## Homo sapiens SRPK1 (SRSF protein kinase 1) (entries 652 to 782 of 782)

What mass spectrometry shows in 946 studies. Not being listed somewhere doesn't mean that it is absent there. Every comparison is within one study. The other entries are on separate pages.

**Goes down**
- day 7 of differentiation vs day 0 iPSCs [human Ff-I01 iPSCs differentiated into hepatocyte-like cells in 2D culture]: 2.7-fold (n=3)
- day 9 of differentiation vs day 0 iPSCs [human Ff-I01 iPSCs differentiated into hepatocyte-like cells in 2D culture]: 2.7-fold (n=3)
- day 11 of differentiation vs day 0 iPSCs [human Ff-I01 iPSCs differentiated into hepatocyte-like cells in 2D culture]: 2.4-fold (n=3); this study has 3 more such comparisons
- apical-out suspension culture vs Matrigel culture, both in differentiation medium for 6 days [human jejunal enteroids derived from adult stem cells]: 2.9-fold (n=4)
- PMA vs untreated, in SNORD127-inactivated cells [human K562 cells with SNORD127 gene inactivated]: 2-fold (n=3)
- PMA vs untreated, in SNORD98-inactivated cells [human K562 cells with SNORD98 gene inactivated]: 1.8-fold (n=4)
- PMA vs untreated, in SNORD91A-inactivated cells [human K562 cells with SNORD91A gene inactivated]: 1.9-fold (n=4)
- ATP6V1E1 knockdown vs non-targeting control [lysosomes isolated by Lyso-IP from human K562 CRISPRi cells (total lysosomal extract)]: 1.3-fold (n=3)
- differentiation day 1 (24 h) vs proliferating myoblasts (day -1) [immortalized human KM155C25 skeletal muscle satellite cells]: 1.6-fold (n=3)
- differentiation day 2 (48 h) vs proliferating myoblasts (day -1) [immortalized human KM155C25 skeletal muscle satellite cells]: 1.8-fold (n=3)
- differentiation day 3 (72 h) vs proliferating myoblasts (day -1) [immortalized human KM155C25 skeletal muscle satellite cells]: 1.8-fold (n=3)
- differentiation day 4 (96 h) vs proliferating myoblasts (day -1) [immortalized human KM155C25 skeletal muscle satellite cells]: 1.9-fold (n=3)
- day 15 of differentiation vs day 0, wild type [human LUHMES cells differentiated towards neurons in culture]: 5.9-fold (n=3)
- classical Hodgkin lymphoma cells vs small lymphocytic lymphoma cells [laser-microdissected cells from FFPE lymph node tissue of a patient with composite lymphoma]: 2.4-fold (n=4, technical repeats)
- Mn2L2 vs untreated [human MCF10A breast epithelial cells]: 4.2-fold (n=3)
- Mn2L2Pt adduct vs untreated [human MCF10A breast epithelial cells]: 4.6-fold (n=3)
- long-term estrogen-deprived (LTED) cells in their own estrogen-free medium vs parental cells in normal medium [human MCF7 breast cancer cells]: 1.7-fold (n=3)
- long-term estrogen deprivation vs parental regular medium [human MCF7 breast cancer cells]: 1.8-fold (n=3)
- palbociclib (7 days) vs DMSO, in serum-containing medium [human MDA-MB-231 breast cancer cells]: 1.8-fold (n=2)
- palbociclib (7 days) vs DMSO, serum-free medium for the last 24 h [human MDA-MB-231 breast cancer cells]: 1.5-fold (n=3)
- 500 nM HSND80 (24 h) vs DMSO [human MDA-MB-231 breast cancer cells]: 1.6-fold (n=4)
- radioresistant vs parental (radiosensitive) [human MDA-MB-231 triple-negative breast cancer cells]: 1.9-fold (n=3)
- doxycycline-induced EWSR1-FLI1 knockdown vs untreated [human MHH-ES-1 Ewing sarcoma cells with doxycycline-inducible EWSR1-FLI1 shRNA]: 2-fold (n=3)
- PMA (96 h) vs untreated [human MO3.13 oligodendroglial cell line]: 1.6-fold (n=3)
- 100 nM crenolanib vs DMSO control [human MOLM-14 acute myeloid leukemia cells]: 1.4-fold (n=3)
- 100 nM crenolanib vs DMSO control [extracellular vesicles secreted by human MOLM-14 acute myeloid leukemia cells]: 1.6-fold (n=3)
- 10 nM crenolanib plus 50 nM HPI-1 vs DMSO control [extracellular vesicles secreted by human MOLM-14 acute myeloid leukemia cells]: 1.6-fold (n=3)
- day 10 vs day 1 of differentiation, without IGF1 [primary human myotubes differentiated in culture from skeletal muscle myoblasts in serum-free medium]: 2.7-fold (n=4)
- day 10 vs day 1 of differentiation, with IGF1 [primary human myotubes differentiated in culture from skeletal muscle myoblasts in serum-free medium]: 4.1-fold (n=4)
- ALKAL2 with lorlatinib vs ALKAL2 alone, 24 h [human NB1 neuroblastoma cells]: 1.3-fold (n=2)
- IFN-γ (48 h) vs no IFN-γ, both with PTP4A1 siRNA [human NCI-H1944 lung adenocarcinoma cells]: 1.3-fold (n=3)
- day 21 neural stem cells vs day 0 iPSCs [3D neural stem cell spheroids derived from human SBAD2 iPSCs by neural induction vs human SBAD2 induced pluripotent stem cells]: 1.5-fold (n=5)
- doxycycline-induced CDS2 knockout vs DMSO vehicle [human OMM2.5 uveal melanoma cells expressing Cas9 with a doxycycline-inducible CDS2 sgRNA]: 1.3-fold (n=3)
- MEK inhibitor (72 h) vs DMSO [human high-grade serous ovarian cancer cells]: 1.9-fold (n=3)
- RMC-7977 (168 h) vs DMSO [human PANC-1 pancreatic cancer cells]: 1.6-fold (n=3)
- day 59 duct-like organoids vs day 13 pancreatic progenitors [pancreatic cells differentiated in vitro from human embryonic stem cell line HUES8]: 1.5-fold (n=3)
- 500 nM brequinar (7 days) vs DMSO [human PaTu-8902 pancreatic cancer cells]: 1.3-fold (n=3)
- 5 uM brequinar (7 days) vs DMSO [human PaTu-8902 pancreatic cancer cells]: 1.7-fold (n=3)
- doxycycline-induced EWSR1-FLI1 knockdown vs untreated [human RD-ES Ewing sarcoma cells with doxycycline-inducible EWSR1-FLI1 shRNA]: 2.2-fold (n=3)
- day 3 vs day 0 of neuronal induction, 2D culture [human ReNcell neural stem cells differentiated into neurons]: 2-fold (n=2)
- day 8 vs day 0 of neuronal induction, 2D culture [human ReNcell neural stem cells differentiated into neurons]: 2.5-fold (n=2)
- day 18 vs day 0 of neuronal induction, 2D culture [human ReNcell neural stem cells differentiated into neurons]: 2.4-fold (n=2)
- retinoic acid (7 days) vs vehicle [human SH-SY5Y neuroblastoma cells]: quantified only in vehicle 7 d (n=3)
- FT671 vs DMSO, undifferentiated [human SH-SY5Y neuroblastoma cells]: 2-fold (n=3)
- FB23-2 (8 µM, 24 h) vs DMSO [patient-derived SU-DIPGXIII diffuse midline glioma cells]: 1.8-fold (n=3)
- hypoxia vs normoxia, both at pH 6.4 [human SW1222 colorectal cancer cells]: 1.8-fold (n=3)
- PMA-differentiated M0 macrophages vs undifferentiated THP-1 monocytes [PMA-differentiated human THP-1 macrophages vs human THP-1 cells]: 1.8-fold (n=3)
- DON plus prostratin vs untreated [human U1 promonocytic cells latently infected with HIV-1]: 1.3-fold (n=3)
- DON vs untreated [human U937 promonocytic cells]: 1.4-fold (n=3)
- DON plus prostratin vs untreated [human U937 promonocytic cells]: 1.6-fold (n=3)
- etoposide-resistant WERI-ETOR vs parental WERI-RB1 [human WERI-RB1 retinoblastoma cells]: 1.8-fold (n=5)

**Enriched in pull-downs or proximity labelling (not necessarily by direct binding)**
- anti-SND1 pull-down vs IgG, uninfected cells [co-immunoprecipitations from human A549-ACE2 cells]: 3.3-fold (n=2)
- GFP-TAF2-IDR pull-down vs control pull-down [anti-GFP pull-downs from human cultured cells]: 2.1-fold (n=4)
- XRN1 pull-down vs GFP pull-down, mock-infected [immunoprecipitates from cultured human cells]: quantified only in XRN1 mock (n=2)
- 45S rRNA FISH+ labeling vs control [streptavidin pull-downs of biotinylated proteins from fixed human cultured cells]: 4.3-fold (n=3)
- CBX2 pull-down vs parental control [nuclear extract pull-downs from human diffuse midline glioma cells]: 2.1-fold (n=3)
- ADAR1 p110 wild-type bait vs GFP control bait, no interferon [tagged-bait pull-downs from human Flp-In T-REx 293 cells]: 85-fold (n=3)
- ADAR1 p150 wild-type bait vs GFP control bait, no interferon [tagged-bait pull-downs from human Flp-In T-REx 293 cells]: 39-fold (n=2)
- ADAR1 p110 wild-type bait vs GFP control bait, interferon treated [tagged-bait pull-downs from human Flp-In T-REx 293 cells]: 95-fold (n=3)
- ADAR1 p150 wild-type bait vs GFP control bait, interferon treated [tagged-bait pull-downs from human Flp-In T-REx 293 cells]: 36-fold (n=3)
- DDX5 IP vs IgG IP, mock-infected [anti-DDX5 immunoprecipitates from human HCT116 cells]: quantified only in Mock DDX5 (n=2)
- DDX5 IP vs IgG IP, SINV-infected [anti-DDX5 immunoprecipitates from human HCT116 cells]: quantified only in SINV DDX5 (n=3)
- ZCCHC4-GFP pull-down vs GFP alone [anti-GFP pull-downs from human HEK293 cells expressing ZCCHC4-GFP vs anti-GFP pull-downs from human HEK293 cells expressing GFP]: 7.5-fold (n=6)
- One-STrEP-LGP2 pull-down vs One-STrEP-Cherry pull-down [Strep-tag pull-downs from human HEK293 cells]: quantified only in LGP2 bait (n=3)
- MafB-transfected anti-MafB pull-down vs control pull-down [anti-MafB immunoprecipitates from human HEK-293 cells]: quantified only in MafB (n=3)
- wild-type FUBI-eS30-StHA pull-down vs HASt-GFP pull-down [StrepTactin pull-downs from human HEK293 Flp-In T-REx cells]: quantified only in FUBI-eS30 WT (n=3)
- G73,74A FUBI-eS30-StHA pull-down vs HASt-GFP pull-down [StrepTactin pull-downs from human HEK293 Flp-In T-REx cells]: quantified only in G73,74A mutant (n=3)
- G74V FUBI-eS30-StHA pull-down vs HASt-GFP pull-down [StrepTactin pull-downs from human HEK293 Flp-In T-REx cells]: quantified only in G74V mutant (n=3)
- full-length RNPS1-TurboID vs NLS-TurboID control [streptavidin pull-downs of biotinylated proteins from human HEK293 Flp-In T-REx cells expressing FLAG-TurboID constructs]: 32-fold (n=4)
- RNPS1 C-terminal deletion-TurboID vs NLS-TurboID control [streptavidin pull-downs of biotinylated proteins from human HEK293 Flp-In T-REx cells expressing FLAG-TurboID constructs]: 45-fold (n=4)
- RNPS1 RRM-TurboID vs NLS-TurboID control [streptavidin pull-downs of biotinylated proteins from human HEK293 Flp-In T-REx cells expressing FLAG-TurboID constructs]: 2.5-fold (n=4)
- full-length RNPS1-UltraID vs NLS-UltraID control [streptavidin pull-downs of biotinylated proteins from human HEK293 Flp-In T-REx cells expressing Myc-UltraID constructs]: quantified only in RNPS1 full-length (n=4)
- KAT6A wild-type pull-down vs GFP alone [anti-FLAG pull-downs from human HEK293 cells stably expressing FLAG-HA-tagged proteins]: quantified only in KAT6A wild-type (n=2)
- anti-ADAR1 IP vs IgG IP [anti-ADAR1 pull-downs from human Flp-In T-REx 293 cells vs anti-IgG pull-downs from human Flp-In T-REx 293 cells]: quantified only in ADAR1 IP (n=6)
- RIPK2-miniTurbo pull-down vs GFP-miniTurbo, both DMSO [streptavidin pull-downs of miniTurbo proximity labelling in human Flp-In T-REx 293 cells]: 2.1-fold (n=3)
- AMP-Rlig1 pull-down vs bead control, unstressed cells [pull-downs with recombinant AMP-Rlig1 from lysates of human HEK293 Rlig1-knockout cells vs pull-downs with beads alone from lysates of human HEK293 Rlig1-knockout cells]: 8.8-fold (n=3)
- K57A-Rlig1 pull-down vs bead control, unstressed cells [pull-downs with recombinant K57A-Rlig1 from lysates of human HEK293 Rlig1-knockout cells vs pull-downs with beads alone from lysates of human HEK293 Rlig1-knockout cells]: 5.1-fold (n=3)
- AMP-Rlig1 pull-down vs bead control, menadione-treated cells [pull-downs with recombinant AMP-Rlig1 from lysates of human HEK293 Rlig1-knockout cells vs pull-downs with beads alone from lysates of human HEK293 Rlig1-knockout cells]: 8.7-fold (n=3)
- K57A-Rlig1 pull-down vs bead control, menadione-treated cells [pull-downs with recombinant K57A-Rlig1 from lysates of human HEK293 Rlig1-knockout cells vs pull-downs with beads alone from lysates of human HEK293 Rlig1-knockout cells]: 5.3-fold (n=3)
- Flag-GNL3 pull-down vs Flag vector control pull-down [anti-Flag pull-downs from human HEK293 cells stably expressing Flag vector or Flag-GNL3]: quantified only in Flag-GNL3 (n=3)
- StrepII-GIGYF2 pull-down from spliceostatin A-treated cells vs mock transfection beads [StrepII pull-downs from human HEK293T cells]: 2.9-fold (n=3)
- 3xFLAG-DIDO1 pull-down vs empty vector [anti-FLAG pull-downs from human HEK293T cells transiently transfected with 3xFLAG constructs]: 5.4-fold (n=3)
- 3xFLAG-DIDO3 pull-down vs empty vector [anti-FLAG pull-downs from human HEK293T cells transiently transfected with 3xFLAG constructs]: 2.5-fold (n=3)
- 3xFLAG-DIDO3 ΔSPOC pull-down vs empty vector [anti-FLAG pull-downs from human HEK293T cells transiently transfected with 3xFLAG constructs]: 3-fold (n=3)
- CEP70 CC1-2 fragment pull-down vs RAF1 control pull-down [anti-FLAG pull-downs from human HEK293T cells transfected with N-terminal Strep-Flag-tagged constructs]: 2.5-fold (n=6)
- FLAG-SpCas9 wild type pull-down vs FLAG empty vector [anti-FLAG pull-downs from human HEK293T cells]: 2.1-fold (n=3)
- K1 anti-dsRNA antibody pull-down vs control, after RNase T1 treatment [anti-dsRNA antibody pull-downs from RNase T1-treated human HEK293T cell lysate]: 3.3-fold (n=4)
- oligo-pS94-NME1 bait vs pS94-NME1 bait [NME1 pull-downs from human HEK293T cell lysate]: quantified only in oligo-pS94-NME1 (n=4, technical repeats)
- oligo-pS94-NME1 bait vs unphosphorylated NME1 bait [NME1 pull-downs from human HEK293T cell lysate]: quantified only in oligo-pS94-NME1 (n=4, technical repeats)
- GFP-PP1-NIPP1 pull-down vs GFP alone [anti-GFP pull-downs from human HEK293T cells]: quantified only in GFP-PP1-NIPP1 (n=3)
- RPL19-9xFLAG pull-down vs parental HEK293T pull-down [anti-FLAG pull-downs from human HEK293T cells]: quantified only in RPL19 bait (n=4)
- VPS72 antibody IP vs GFP antibody IP [native mononucleosome chromatin immunoprecipitates from human HEK293T cells]: quantified only in VPS72 IP (n=2)
- Flag-YTHDC1 pull-down vs empty vector pull-down [anti-FLAG pull-downs from human HEK293T cells]: 5-fold (n=3)
- HBc-HA pull-down vs empty vector control pull-down [anti-HA pull-downs from human HepG2-NTCP cells transfected with empty vector or HA-tagged hepatitis B virus core protein]: 4.4-fold (n=3)
- CEP63 pull-down vs no-antibody control, DMSO-treated [centrosome-bait immunoprecipitates from iPSC-derived human neural stem cells (day 15)]: quantified only in CEP63 DMSO (n=4)
- V5-CT45 pull-down vs V5 alone [anti-V5 pull-downs from human OVCAR5 ovarian cancer cells]: 3.3-fold (n=3)
- APEX2-CCNF biotinylation with biotin-phenol vs without biotin-phenol [streptavidin pull-downs from human SH-SY5Y cells stably expressing myc-APEX2-CCNF]: 2.5-fold (n=3)
- CDK11 pull-down vs rabbit IgG, DMSO-treated cells [pull-downs from nuclear and chromatin lysates of human THP-1 cells]: 5.6-fold (n=3)
- CDK11 pull-down vs rabbit IgG, OTS964-treated cells [pull-downs from nuclear and chromatin lysates of human THP-1 cells]: 4.8-fold (n=3)
- ARID1A antibody pull-down vs IgG control [anti-ARID1A co-immunoprecipitations from human UROtsa urothelial cells]: 4.7-fold (n=3)

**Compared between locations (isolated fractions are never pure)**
- cancer-associated fibroblasts vs cancer cell lines [Homo sapiens]: 2.2-fold lower (n=3)
- nucleus vs cytosol, resting cells [Homo sapiens CD4+ T cells]: 1.5-fold lower (n=3)
- membrane/organelle fraction vs cytosol, resting cells [Homo sapiens CD4+ T cells]: 2.3-fold lower (n=3)
- nucleus vs cytoplasm in mock-infected cells [Homo sapiens cultured cells]: 4.3-fold higher (n=4)
- exomeres vs extracellular vesicle pellet, 3D culture [conditioned medium of human DiFi colorectal cancer cells]: quantified only in EV pellet 3D (n=3)
- supermeres vs extracellular vesicle pellet, 3D culture [conditioned medium of human DiFi colorectal cancer cells]: quantified only in EV pellet 3D (n=3)
- non-vesicular fraction vs small EVs [conditioned medium of human DiFi colorectal cancer cells grown in a 3D hollow-fiber bioreactor]: quantified only in Non-vesicular (n=4)
- fibroblasts vs iPSCs [Homo sapiens]: 1.5-fold lower (n=3)
- foreskin fibroblasts vs H9 embryonic stem cells [Homo sapiens]: 1.3-fold lower (n=3)
- microsomes vs cell lysate [human HEK293T cells expressing cleavable epitope-tagged REEP5]: 1.4-fold higher (n=3)
- microsomes vs cell lysate [human HEK293T cells expressing cleavable epitope-tagged SEC61b]: 2-fold higher (n=3)
- hepatic stellate cells vs hepatocytes [Homo sapiens]: 4.2-fold higher (n=3)
- liver sinusoidal endothelial cells vs hepatocytes [Homo sapiens]: 7.7-fold higher (n=3)
- MCF-7 vs HEK293 cells [Homo sapiens]: 2.1-fold lower (n=3)
- hSYN1::dTomato+ neurons vs SOX2::EGFP+ progenitors at day 40 [Homo sapiens]: 1.7-fold lower (n=3)
- islets vs exocrine tissue, non-pregnant [Homo sapiens]: 1.9-fold lower (n=6)
- skull vs pelvis [Homo sapiens]: 1.6-fold lower (n=15)

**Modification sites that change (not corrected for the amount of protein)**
- S309 phosphorylation (Q96SB4): 2 µM rosiglitazone vs solvent control [differentiated human SGBS adipocytes at day 12]: 6.7-fold lower (n=4)
- S309 phosphorylation (Q96SB4): hypoxia and glucose deprivation vs normoxia and glucose-replete [human T24 bladder cancer cells]: 2.7-fold higher (n=3)
- S311 phosphorylation (Q96SB4): MRTX1257 (72 h) vs DMSO [human NCI-H358 lung cancer cells]: 1.7-fold lower (n=4)
- S311 phosphorylation (Q96SB4): 2 µM rosiglitazone vs solvent control [differentiated human SGBS adipocytes at day 12]: 8.9-fold lower (n=4)
- S473 phosphorylation (Q96SB4): vvDD-IL2 vaccinia virus infection vs mock [human PANC-1 pancreatic carcinoma cells]: 2.4-fold higher (n=4)
- S51 phosphorylation (Q96SB4): MRTX1257 (72 h) vs DMSO [human NCI-H358 lung cancer cells]: 1.6-fold lower (n=4)
- S51 phosphorylation (Q96SB4): USP7 inhibitor (2 h) vs untreated [human retinal pigment epithelial cells]: 1.6-fold lower (n=3)
- S51 phosphorylation (Q96SB4): USP7 inhibitor (4 h) vs untreated [human retinal pigment epithelial cells]: 1.8-fold lower (n=2)
- S51 phosphorylation (Q96SB4): okadaic acid vs untreated [human retinal pigment epithelial cells]: 1.8-fold lower (n=3)
- S51 phosphorylation (Q96SB4): 2 µM rosiglitazone vs solvent control [differentiated human SGBS adipocytes at day 12]: 1.9-fold higher (n=4)
- S51 phosphorylation (Q96SB4): LB-100 (4 µM, 12 h) vs untreated [human SW-480 colorectal adenocarcinoma cells]: 1.8-fold lower (n=4)
- S51 phosphorylation (Q96SB4): MRTX1257 (72 h) vs DMSO [human SW837 colorectal cancer cells]: 1.6-fold lower (n=4)
- T514 phosphorylation (Q96SB4): DYRK1A(WT)-SFB overexpression vs parental [human RPE-1 retinal pigment epithelial cells]: 1.5-fold higher (n=4)
- T514 phosphorylation (Q96SB4): kinase-dead DYRK1A(K188R)-SFB vs wild-type DYRK1A-SFB overexpression [human RPE-1 retinal pigment epithelial cells]: 1.4-fold lower (n=4)